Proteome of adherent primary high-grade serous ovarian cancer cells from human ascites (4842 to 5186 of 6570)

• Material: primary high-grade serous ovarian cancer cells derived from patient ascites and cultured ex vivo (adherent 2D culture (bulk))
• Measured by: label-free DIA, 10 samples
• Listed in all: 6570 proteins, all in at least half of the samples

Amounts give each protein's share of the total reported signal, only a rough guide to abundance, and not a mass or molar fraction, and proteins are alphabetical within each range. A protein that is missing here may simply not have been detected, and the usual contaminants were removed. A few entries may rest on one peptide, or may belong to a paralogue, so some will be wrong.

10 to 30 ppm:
Alanine--tRNA ligase, mitochondrial (AARS2) [Q5JTZ9]; ATP-binding cassette sub-family B member 10, mitochondrial (ABCB10) [Q9NRK6]; ATP-binding cassette sub-family C member 3 (ABCC3) [O15438]; 1-acylglycerol-3-phosphate O-acyltransferase ABHD5 (ABHD5) [Q8WTS1]; Active breakpoint cluster region-related protein (ABR) [Q12979]; Peroxisomal acyl-coenzyme A oxidase 2 (ACOX2) [Q99424]; Activity-dependent neuroprotector homeobox protein (ADNP) [Q9H2P0]; AF4/FMR2 family member 4 (AFF4) [Q9UHB7]; Anterior gradient protein 2 homolog (AGR2) [O95994]; A-kinase anchor protein 13 (AKAP13) [Q12802]; A-kinase anchor protein 9 (AKAP9) [Q99996].
Aldo-keto reductase family 1 member C2 (AKR1C2) [P52895]; Mitochondrial 10-formyltetrahydrofolate dehydrogenase (ALDH1L2) [Q3SY69]; Alkaline phosphatase, placental type (ALPP) [P05187]; Anaphase-promoting complex subunit 13 (ANAPC13) [Q9BS18]; Anaphase-promoting complex subunit 15 (ANAPC15) [P60006]; Ankyrin repeat domain-containing protein 53 (ANKRD53) [Q8N9V6]; Apolipoprotein E (APOE) [P02649]; DCC-interacting protein 13-beta (APPL2) [Q8NEU8]; Rho GTPase-activating protein 35 (ARHGAP35) [Q9NRY4]; Rho guanine nucleotide exchange factor 18 (ARHGEF18) [Q6ZSZ5]; Rho guanine nucleotide exchange factor 25 (ARHGEF25) [Q86VW2].
AT-rich interactive domain-containing protein 1B (ARID1B) [Q8NFD5]; Arylsulfatase K (ARSK) [Q6UWY0]; Arsenite methyltransferase (AS3MT) [Q9HBK9]; ATPase family AAA domain-containing protein 2B (ATAD2B) [Q9ULI0]; Serine-protein kinase ATM (ATM) [Q13315]; Polyamine-transporting ATPase 13A3 (ATP13A3) [Q9H7F0]; Copper-transporting ATPase 1 (ATP7A) [Q04656]; HMG box transcription factor BBX (BBX) [Q8WY36]; B-cell receptor-associated protein 29 (BCAP29) [Q9UHQ4]; BCAS3 microtubule associated cell migration factor (BCAS3) [Q9H6U6]; B-cell CLL/lymphoma 7 protein family member B (BCL7B) [Q9BQE9].
Protein bicaudal C homolog 1 (BICC1) [Q9H694]; Baculoviral IAP repeat-containing protein 2 (BIRC2) [Q13490]; Dual E2 ubiquitin-conjugating enzyme/E3 ubiquitin-protein ligase BIRC6 (BIRC6) [Q9NR09]; Biogenesis of lysosome-related organelles complex 1 subunit 3 (BLOC1S3) [Q6QNY0]; Biogenesis of lysosome-related organelles complex 1 subunit 4 (BLOC1S4) [Q9NUP1]; Biogenesis of lysosome-related organelles complex 1 subunit 6 (BLOC1S6) [Q9UL45]; Serine hydrolase BPHL (BPHL) [Q86WA6]; Bromodomain-containing protein 2 (BRD2) [P25440]; Biotinidase (BTD) [P43251]; Butyrophilin subfamily 3 member A3 (BTN3A3) [O00478]; Uncharacterized protein C1orf122 (C1orf122) [Q6ZSJ8].
Uncharacterized protein C1orf50 (C1orf50) [Q9BV19]; Complement C1r subcomponent (C1R) [P00736]; C2 domain-containing protein 2 (C2CD2) [Q9Y426]; C2 domain-containing protein 5 (C2CD5) [Q86YS7]; Uncharacterized protein C6orf132 (C6orf132) [Q5T0Z8]; Caspase activity and apoptosis inhibitor 1 (CAAP1) [Q9H8G2]; Voltage-dependent L-type calcium channel subunit beta-3 (CACNB3) [P54284]; Guided entry of tail-anchored proteins factor CAMLG (CAMLG) [P49069]; Cystathionine beta-synthase (CBS) [P35520]; Coiled-coil and C2 domain-containing protein 1B (CC2D1B) [Q5T0F9]; Cyclin-H (CCNH) [P51946].
Cell cycle progression protein 1 (CCPG1) [Q9ULG6]; Endosialin (CD248) [Q9HCU0]; Codanin-1 (CDAN1) [Q8IWY9]; Cyclin-dependent kinase 11A (CDK11A) [Q9UQ88]; Cyclin-dependent kinase 6 (CDK6) [Q00534]; Cyclin-dependent kinase 7 (CDK7) [P50613]; Ceramide transfer protein (CERT1) [Q9Y5P4]; Cilia- and flagella-associated protein 298 (CFAP298) [P57076]; CGG triplet repeat-binding protein 1 (CGGBP1) [Q9UFW8]; Choline/ethanolamine kinase (CHKB) [Q9Y259]; CDGSH iron-sulfur domain-containing protein 3, mitochondrial (CISD3) [P0C7P0].
Contactin-associated protein 1 (CNTNAP1) [P78357]; Coilin (COIL) [P38432]; Collagen alpha-1(IV) chain (COL4A1) [P02462]; Cytochrome c oxidase subunit 7A2-like, mitochondrial (COX7A2L) [O14548]; Ceruloplasmin (CP) [P00450]; CREB-regulated transcription coactivator 2 (CRTC2) [Q53ET0]; Lambda-crystallin homolog (CRYL1) [Q9Y2S2]; Chondroitin sulfate N-acetylgalactosaminyltransferase 2 (CSGALNACT2) [Q8N6G5]; Casein kinase I isoform gamma-1 (CSNK1G1) [Q9HCP0]; Di-N-acetylchitobiase (CTBS) [Q01459]; Sterol 26-hydroxylase, mitochondrial (CYP27A1) [Q02318].
DDB1- and CUL4-associated factor 16 (DCAF16) [Q9NXF7]; Deoxycytidine kinase (DCK) [P27707]; L-xylulose reductase (DCXR) [Q7Z4W1]; Probable ATP-dependent RNA helicase DDX10 (DDX10) [Q13206]; ATP-dependent RNA helicase DDX24 (DDX24) [Q9GZR7]; Probable ATP-dependent RNA helicase DDX49 (DDX49) [Q9Y6V7]; Probable ATP-dependent RNA helicase DDX59 (DDX59) [Q5T1V6]; Probable ATP-dependent RNA helicase DDX60 (DDX60) [Q8IY21]; Probable ATP-dependent RNA helicase DDX60-like (DDX60L) [Q5H9U9]; Deoxyguanosine kinase, mitochondrial (DGUOK) [Q16854]; Dihydroorotate dehydrogenase (quinone), mitochondrial (DHODH) [Q02127].
2-oxoadipate dehydrogenase complex component E1 (DHTKD1) [Q96HY7]; Dystrophin (DMD) [P11532]; Dynein axonemal assembly factor 10 (DNAAF10) [Q96MX6]; DnaJ homolog subfamily B member 14 (DNAJB14) [Q8TBM8]; Deoxynucleotidyltransferase terminal-interacting protein 2 (DNTTIP2) [Q5QJE6]; Diphthine methyl ester synthase (DPH5) [Q9H2P9]; Dihydropyrimidine dehydrogenase [NADP(+)] (DPYD) [Q12882]; Dystrobrevin beta (DTNB) [O60941]; Evolutionarily conserved signaling intermediate in Toll pathway, mitochondrial (ECSIT) [Q9BQ95]; Epidermal growth factor receptor (EGFR) [P00533]; Ribosomal RNA small subunit methyltransferase NEP1 (EMG1) [Q92979].
DNA excision repair protein ERCC-5 (ERCC5) [P28715]; Glutamate-rich protein 5 (ERICH5) [Q6P6B1]; Transcription factor ETV6 (ETV6) [P41212]; Envoplakin (EVPL) [Q92817]; Protein FAM168A (FAM168A) [Q92567]; Protein FAM8A1 (FAM8A1) [Q9UBU6]; Fibulin-1 (FBLN1) [P23142]; F-box only protein 22 (FBXO22) [Q8NEZ5]; F-box only protein 3 (FBXO3) [Q9UK99]; Four and a half LIM domains protein 1 (FHL1) [Q13642]; Ketosamine-3-kinase (FN3KRP) [Q9HA64].
Formin-binding protein 4 (FNBP4) [Q8N3X1]; Alpha-ketoglutarate-dependent dioxygenase FTO (FTO) [Q9C0B1]; GDP-fucose protein O-fucosyltransferase 4 (FUT11) [Q495W5]; Glutamyl-tRNA(Gln) amidotransferase subunit C, mitochondrial (GATC) [O43716]; Beta-1,3-galactosyl-O-glycosyl-glycoprotein beta-1,6-N-acetylglucosaminyltransferase (GCNT1) [Q02742]; Gem-associated protein 4 (GEMIN4) [P57678]; Gem-associated protein 5 (GEMIN5) [Q8TEQ6]; Gem-associated protein 7 (GEMIN7) [Q9H840]; Guided entry of tail-anchored proteins factor 1 (GET1) [O00258]; Vitamin K-dependent gamma-carboxylase (GGCX) [P38435]; ARF GTPase-activating protein GIT1 (GIT1) [Q9Y2X7].
Glutamate dehydrogenase 2, mitochondrial (GLUD2) [P49448]; Guanine nucleotide-binding protein G(I)/G(S)/G(O) subunit gamma-5 (GNG5) [P63218]; N-acetylglucosamine-1-phosphotransferase subunit gamma (GNPTG) [Q9UJJ9]; Golgi integral membrane protein 4 (GOLIM4) [O00461]; Glycerol-3-phosphate dehydrogenase 1-like protein (GPD1L) [Q8N335]; G-protein coupled receptor 143 (GPR143) [P51810]; Alanine aminotransferase 2 (GPT2) [Q8TD30]; Transcription initiation factor IIE subunit beta (GTF2E2) [P29084]; General transcription factor IIH subunit 2 (GTF2H2/GTF2H2C) [Q13888]; General transcription factor IIH subunit 3 (GTF2H3) [Q13889]; Putative GTP-binding protein 6 (GTPBP6) [O43824].
Translation factor GUF1, mitochondrial (GUF1) [Q8N442]; PTB domain-containing engulfment adapter protein 1 (GULP1) [Q9UBP9]; Histone deacetylase 1 (HDAC1) [Q13547]; Haloacid dehalogenase-like hydrolase domain-containing protein 3 (HDHD3) [Q9BSH5]; HEAT repeat-containing protein 3 (HEATR3) [Q7Z4Q2]; Probable helicase with zinc finger domain (HELZ) [P42694]; Hypoxia-inducible factor 1-alpha inhibitor (HIF1AN) [Q9NWT6]; Heparanase (HPSE) [Q9Y251]; Heparan-sulfate 6-O-sulfotransferase 2 (HS6ST2) [Q96MM7]; Heat shock 70 kDa protein 12B (HSPA12B) [Q96MM6]; Interferon-induced helicase C domain-containing protein 1 (IFIH1) [Q9BYX4].
Intraflagellar transport protein 22 homolog (IFT22) [Q9H7X7]; Intraflagellar transport protein 46 homolog (IFT46) [Q9NQC8]; Insulin-like growth factor 2 mRNA-binding protein 3 (IGF2BP3) [O00425]; Inosine-5'-monophosphate dehydrogenase 1 (IMPDH1) [P20839]; Inhibitor of growth protein 5 (ING5) [Q8WYH8]; Inositol polyphosphate 5-phosphatase K (INPP5K) [Q9BT40]; Integrator complex subunit 2 (INTS2) [Q9H0H0]; Integrator complex subunit 5 (INTS5) [Q6P9B9]; E3 ubiquitin-protein ligase Itchy homolog (ITCH) [Q96J02]; Integrin alpha-6 (ITGA6) [P23229]; Integrin beta-8 (ITGB8) [P26012].
Integral membrane protein 2B (ITM2B) [Q9Y287]; Involucrin (IVL) [P07476]; Bifunctional peptidase and (3S)-lysyl hydroxylase JMJD7 (JMJD7) [P0C870]; BTB/POZ domain-containing protein KCTD12 (KCTD12) [Q96CX2]; Lysine-specific demethylase 5A (KDM5A) [P29375]; Uncharacterized protein KIAA2013 (KIAA2013) [Q8IYS2]; Kinesin-like protein KIF3B (KIF3B) [O15066]; Kinesin light chain 2 (KLC2) [Q9H0B6]; Kelch-like protein 21 (KLHL21) [Q9UJP4]; Lipid droplet assembly factor 1 (LDAF1) [Q96B96]; Low density lipoprotein receptor adapter protein 1 (LDLRAP1) [Q5SW96].
LETM1 domain-containing protein 1 (LETMD1) [Q6P1Q0]; G-protein coupled receptor-associated protein LMBRD2 (LMBRD2) [Q68DH5]; Lysophosphatidylcholine acyltransferase 1 (LPCAT1) [Q8NF37]; E3 ubiquitin-protein ligase listerin (LTN1) [O94822]; LYR motif-containing protein 2 (LYRM2) [Q9NU23]; Transcription factor MafF (MAFF) [Q9ULX9]; Mucosa-associated lymphoid tissue lymphoma translocation protein 1 (MALT1) [Q9UDY8]; Methyl-CpG-binding domain protein 3 (MBD3) [O95983]; Methylmalonyl-CoA epimerase, mitochondrial (MCEE) [Q96PE7]; Germinal-center associated nuclear protein (MCM3AP) [O60318]; DNA replication licensing factor MCM6 (MCM6) [Q14566].
Mini-chromosome maintenance complex-binding protein (MCMBP) [Q9BTE3]; Mucolipin-1 (MCOLN1) [Q9GZU1]; Mediator of RNA polymerase II transcription subunit 8 (MED8) [Q96G25]; Proliferation marker protein Ki-67 (MKI67) [P46013]; DNA mismatch repair protein Mlh1 (MLH1) [P40692]; Methylmalonic aciduria type A protein, mitochondrial (MMAA) [Q8IVH4]; Mortality factor 4-like protein 2 (MORF4L2) [Q15014]; M-phase phosphoprotein 8 (MPHOSPH8) [Q99549]; 55 kDa erythrocyte membrane protein (MPP1) [Q00013]; MORF4 family-associated protein 1 (MRFAP1) [Q9Y605]; rRNA methyltransferase 3, mitochondrial (MRM3) [Q9HC36].
Large ribosomal subunit protein uL30m (MRPL30) [Q8TCC3]; Large ribosomal subunit protein bL35m (MRPL35) [Q9NZE8]; Myocardin-related transcription factor A (MRTFA) [Q969V6]; Cytochrome c oxidase subunit 1 (MT-CO1) [P00395]; Myotubularin-related protein 9 (MTMR9) [Q96QG7]; Peptide chain release factor 1-like, mitochondrial (MTRF1L) [Q9UGC7]; NGFI-A-binding protein 2 (NAB2) [Q15742]; Nicotinate phosphoribosyltransferase (NAPRT) [Q6XQN6]; Arylamine N-acetyltransferase 1 (NAT1) [P18440]; Nibrin (NBN) [O60934]; Condensin-2 complex subunit G2 (NCAPG2) [Q86XI2].
NADH dehydrogenase [ubiquinone] flavoprotein 3, mitochondrial (NDUFV3) [P56181]; Adaptin ear-binding coat-associated protein 1 (NECAP1) [Q8NC96]; Negative elongation factor E (NELFE) [P18615]; Nucleolus and neural progenitor protein (NEPRO) [Q6NW34]; Nestin (NES) [P48681]; NF-X1-type zinc finger protein NFXL1 (NFXL1) [Q6ZNB6]; Nuclear transcription factor Y subunit gamma (NFYC) [Q13952]; Neuroguidin (NGDN) [Q8NEJ9]; Peptide-N(4)-(N-acetyl-beta-glucosaminyl)asparagine amidase (NGLY1) [Q96IV0]; Ninjurin-1 (NINJ1) [Q92982]; NF-kappa-B-repressing factor (NKRF) [O15226].
60S ribosomal export protein NMD3 (NMD3) [Q96D46]; Nitric oxide-associated protein 1 (NOA1) [Q8NC60]; Nucleolar complex protein 4 homolog (NOC4L) [Q9BVI4]; Atrial natriuretic peptide receptor 1 (NPR1) [P16066]; Nurim (NRM) [Q8IXM6]; Histone-lysine N-methyltransferase NSD3 (NSD3) [Q9BZ95]; 5'-nucleotidase domain-containing protein 1 (NT5DC1) [Q5TFE4]; 5'-nucleotidase domain-containing protein 2 (NT5DC2) [Q9H857]; 5'-nucleotidase domain-containing protein 3 (NT5DC3) [Q86UY8]; N-terminal Xaa-Pro-Lys N-methyltransferase 1 (NTMT1) [Q9BV86]; Nucleoporin NUP188 (NUP188) [Q5SRE5].
2'-5'-oligoadenylate synthase-like protein (OASL) [Q15646]; Inositol polyphosphate 5-phosphatase OCRL (OCRL) [Q01968]; OTU domain-containing protein 7B (OTUD7B) [Q6GQQ9]; Pre-B-cell leukemia transcription factor 3 (PBX3) [P40426]; Peptide deformylase, mitochondrial (PDF) [Q9HBH1]; 3-phosphoinositide-dependent protein kinase 1 (PDPK1) [O15530]; All trans-polyprenyl-diphosphate synthase PDSS2 (PDSS2) [Q86YH6]; Geranylgeranyl transferase type-1 subunit beta (PGGT1B) [P53609]; GPI ethanolamine phosphate transferase 2, catalytic subunit (PIGG) [Q5H8A4]; Phosphatidylinositol 4,5-bisphosphate 3-kinase catalytic subunit alpha isoform (PIK3CA) [P42336]; Phosphatidylinositol 5-phosphate 4-kinase type-2 gamma (PIP4K2C) [Q8TBX8].
Pleckstrin homology domain-containing family G member 3 (PLEKHG3) [A1L390]; DNA polymerase beta (POLB) [P06746]; DNA polymerase delta subunit 3 (POLD3) [Q15054]; DNA-directed RNA polymerase I subunit RPA12 (POLR1H) [Q9P1U0]; DNA-directed RNA polymerase III subunit RPC4 (POLR3D) [P05423]; Serine/threonine-protein phosphatase 2A 55 kDa regulatory subunit B delta isoform (PPP2R2D) [Q66LE6]; Serine/threonine-protein phosphatase 4 regulatory subunit 2 (PPP4R2) [Q9NY27]; Serine/threonine-protein phosphatase 6 regulatory subunit 1 (PPP6R1) [Q9UPN7]; Serine/threonine-protein kinase D1 (PRKD1) [Q15139]; Presenilin-1 (PSEN1) [P49768]; Pentatricopeptide repeat-containing protein 1, mitochondrial (PTCD1) [O75127].
Receptor-type tyrosine-protein phosphatase S (PTPRS) [Q13332]; Peptidyl-tRNA hydrolase (PTRH1) [Q86Y79]; Pentraxin-related protein PTX3 (PTX3) [P26022]; Pseudouridine-5'-phosphatase (PUDP) [Q08623]; Sulfhydryl oxidase 2 (QSOX2) [Q6ZRP7]; RalA-binding protein 1 (RALBP1) [Q15311]; Ral GTPase-activating protein subunit beta (RALGAPB) [Q86X10]; Ras GTPase-activating protein 2 (RASA2) [Q15283]; Ribonucleoprotein PTB-binding 1 (RAVER1) [Q8IY67]; Probable RNA-binding protein 19 (RBM19) [Q9Y4C8]; Probable RNA-binding protein 23 (RBM23) [Q86U06].
RNA-binding protein 33 (RBM33) [Q96EV2]; RELT-like protein 1 (RELL1) [Q8IUW5]; Ret finger protein-like 4A (RFPL4A/RFPL4AL1) [A6NLU0]; MHC class II regulatory factor RFX1 (RFX1) [P22670]; Ras and Rab interactor 1 (RIN1) [Q13671]; RNA ligase 1 (RLIG1) [Q8N999]; Regulator of MON1-CCZ1 complex (RMC1) [Q96DM3]; Ribonuclease H2 subunit A (RNASEH2A) [O75792]; 2-5A-dependent ribonuclease (RNASEL) [Q05823]; E3 ubiquitin-protein ligase RNF123 (RNF123) [Q5XPI4]; E3 ubiquitin-protein ligase RNF149 (RNF149) [Q8NC42].
E3 ubiquitin-protein ligase RNF213 (RNF213) [Q63HN8]; RING finger protein 214 (RNF214) [Q8ND24]; Roundabout homolog 1 (ROBO1) [Q9Y6N7]; Ribonuclease P protein subunit p25 (RPP25) [Q9BUL9]; Mitochondrial mRNA pseudouridine synthase RPUSD3 (RPUSD3) [Q6P087]; Ribosomal RNA processing protein 36 homolog (RRP36) [Q96EU6]; Replication termination factor 2 (RTF2) [Q9BY42]; Reticulon-1 (RTN1) [Q16799]; Histone deacetylase complex subunit SAP130 (SAP130) [Q9H0E3]; Protein SCAF11 (SCAF11) [Q99590]; Protein-associating with the carboxyl-terminal domain of ezrin (SCYL3) [Q8IZE3].
Syndecan-2 (SDC2) [P34741]; Selenoprotein N (SELENON) [Q9NZV5]; SID1 transmembrane family member 2 (SIDT2) [Q8NBJ9]; Paired amphipathic helix protein Sin3b (SIN3B) [O75182]; NAD-dependent protein deacylase sirtuin-5, mitochondrial (SIRT5) [Q9NXA8]; Zinc transporter 6 (SLC30A6) [Q6NXT4]; Neutral amino acid transporter 9 (SLC38A9) [Q8NBW4]; Lysosomal proton-coupled steroid conjugate and bile acid symporter SLC46A3 (SLC46A3) [Q7Z3Q1]; Solute carrier family 67 member A1 (SLC67A1) [Q96BI1]; SWI/SNF-related matrix-associated actin-dependent regulator of chromatin subfamily A member 2 (SMARCA2) [P51531]; Essential MCU regulator, mitochondrial (SMDT1) [Q9H4I9].
Nonsense-mediated mRNA decay factor SMG9 (SMG9) [Q9H0W8]; Gamma-synuclein (SNCG) [O76070]; Sortilin (SORT1) [Q99523]; Sperm-associated antigen 7 (SPAG7) [O75391]; Spermatogenesis-associated protein 20 (SPATA20) [Q8TB22]; Striated muscle preferentially expressed protein kinase (SPEG) [Q15772]; Polyprenal reductase (SRD5A3) [Q9H8P0]; SLIT-ROBO Rho GTPase-activating protein 2 (SRGAP2) [O75044]; Syntaxin-3 (STX3) [Q13277]; Sulfotransferase 1C2 (SULT1C2) [O00338]; ATP-dependent RNA helicase SUPV3L1, mitochondrial (SUPV3L1) [Q8IYB8].
Supervillin (SVIL) [O95425]; Synergin gamma (SYNRG) [Q9UMZ2]; TGF-beta-activated kinase 1 and MAP3K7-binding protein 3 (TAB3) [Q8N5C8]; Transforming acidic coiled-coil-containing protein 1 (TACC1) [O75410]; Tudor domain-containing protein 7 (TDRD7) [Q8NHU6]; Terminal nucleotidyltransferase 4B (TENT4B) [Q8NDF8]; Testis-expressed protein 2 (TEX2) [Q8IWB9]; Alpha-globin transcription factor CP2 (TFCP2) [Q12800]; Transforming growth factor beta-2 proprotein (TGFB2) [P61812]; tRNA (32-2'-O)-methyltransferase regulator THADA (THADA) [Q6YHU6]; Thrombospondin-1 (THBS1) [P07996].
Protein THEM6 (THEM6) [Q8WUY1]; Tubulointerstitial nephritis antigen-like (TINAGL1) [Q9GZM7]; Transmembrane protein 201 (TMEM201) [Q5SNT2]; Transmembrane protein 41B (TMEM41B) [Q5BJD5]; Mechanosensitive cation channel TMEM63A (TMEM63A) [O94886]; TRAF2 and NCK-interacting protein kinase (TNIK) [Q9UKE5]; Tenascin-X (TNXB) [P22105]; Apoptosis-stimulating of p53 protein 2 (TP53BP2) [Q13625]; Tumor protein p53-inducible protein 11 (TP53I11) [O14683]; Translocating chain-associated membrane protein 1 (TRAM1) [Q15629]; Trafficking protein particle complex subunit 10 (TRAPPC10) [P48553].
E3 ubiquitin-protein ligase TRIM4 (TRIM4) [Q9C037]; Tripartite motif-containing protein 5 (TRIM5) [Q9C035]; Triple functional domain protein (TRIO) [O75962]; Pachytene checkpoint protein 2 homolog (TRIP13) [Q15645]; tRNA (guanine(10)-N(2))-methyltransferase TRMT11 (TRMT11) [Q7Z4G4]; tRNA (guanine(27)-N(2))-dimethyltransferase (TRMT1L) [Q7Z2T5]; tRNA (guanine(37)-N(1))-methyltransferase (TRMT5) [Q32P41]; Testis-specific Y-encoded-like protein 5 (TSPYL5) [Q86VY4]; Tetratricopeptide repeat protein 21A (TTC21A) [Q8NDW8]; Tetratricopeptide repeat protein 27 (TTC27) [Q6P3X3]; Protein tweety homolog 3 (TTYH3) [Q9C0H2].
Gamma-tubulin complex component 4 (TUBGCP4) [Q9UGJ1]; Tyrosine-protein kinase receptor TYRO3 (TYRO3) [Q06418]; Ubiquitin-associated and SH3 domain-containing protein A (UBASH3A) [P57075]; Uracil-DNA glycosylase (UNG) [P13051]; Uracil phosphoribosyltransferase homolog (UPRT) [Q96BW1]; Ubiquitin carboxyl-terminal hydrolase 40 (USP40) [Q9NVE5]; Synaptic vesicle membrane protein VAT-1 homolog-like (VAT1L) [Q9HCJ6]; Vezatin (VEZT) [Q9HBM0]; Vacuolar ATPase assembly protein VMA12 (VMA12) [Q8N511]; Vacuolar protein sorting-associated protein 37C (VPS37C) [A5D8V6]; WD repeat-containing protein 7 (WDR7) [Q9Y4E6].
WD repeat-containing protein 89 (WDR89) [Q96FK6]; Xylosyltransferase 2 (XYLT2) [Q9H1B5]; Zinc finger FYVE domain-containing protein 1 (ZFYVE1) [Q9HBF4]; Zinc finger CCCH-type with G patch domain-containing protein (ZGPAT) [Q8N5A5].